# Arabidopsis thaliana NRT3.1 – High-affinity nitrate transporter 3.1

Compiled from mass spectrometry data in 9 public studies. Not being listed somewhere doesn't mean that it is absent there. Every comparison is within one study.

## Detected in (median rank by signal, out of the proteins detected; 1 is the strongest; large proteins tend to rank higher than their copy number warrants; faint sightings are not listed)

  root; rank 3000 of 6100 (2 studies, 2900 to 3000)
  seedling; rank 3100 of 5000 (3 studies, 3000 to 3300)
  whole plant; rank 5300 of 10000 (1 study)

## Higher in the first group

  ciaf1-1 mutant vs wild type Col-0 — leaves of mature rosette of Arabidopsis thaliana — 1.9x (n=2)
  150 mM NaCl for 2 days vs untreated, in Col-0 — seedlings of Arabidopsis thaliana Col-0 — 2.2x (n=3)
  150 mM NaCl for 2 days vs untreated, in bes1-D — seedlings of Arabidopsis thaliana bes1-D mutant — 5.6x (n=3)
  nitrogen starvation vs control with nitrogen, in atg8 nine-gene mutant — Arabidopsis thaliana plants — quantified only in atg8 N starvation (n=4)

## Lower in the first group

  24 h white light vs 0 h (etiolated) — whole seedlings of Arabidopsis thaliana Col-0 grown 3 days in the dark — 2.5x (n=3)
  72 h white light vs 0 h (etiolated) — whole seedlings of Arabidopsis thaliana Col-0 grown 3 days in the dark — 3.3x (n=3)
  96 h white light vs 0 h (etiolated) — whole seedlings of Arabidopsis thaliana Col-0 grown 3 days in the dark — 3.5x (n=3)
  lon1-1 mutant vs wild type Col-0 — 8-day-old dark-grown seedlings of Arabidopsis thaliana — 1.6x (n=3)